== SPCC70.05c, Probable serine/threonine-protein kinase C70.05c, Schizosaccharomyces pombe ==

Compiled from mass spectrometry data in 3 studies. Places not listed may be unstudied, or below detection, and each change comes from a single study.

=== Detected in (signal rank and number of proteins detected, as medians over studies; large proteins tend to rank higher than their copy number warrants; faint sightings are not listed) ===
  cultured cells	rank 1600 of 3000 (2 studies, 1600 to 1700)

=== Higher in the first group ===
  phosphate-free medium for 4 h vs before starvation, in Schizosaccharomyces pombe whole-cell lysates: 1.5-fold
  phosphate-free medium for 8 h vs before starvation, in Schizosaccharomyces pombe whole-cell lysates: 1.8-fold
  phosphate-free medium for 12 h vs before starvation, in Schizosaccharomyces pombe whole-cell lysates: 2-fold
  phosphate-free medium for 24 h vs before starvation, in Schizosaccharomyces pombe whole-cell lysates: 2.1-fold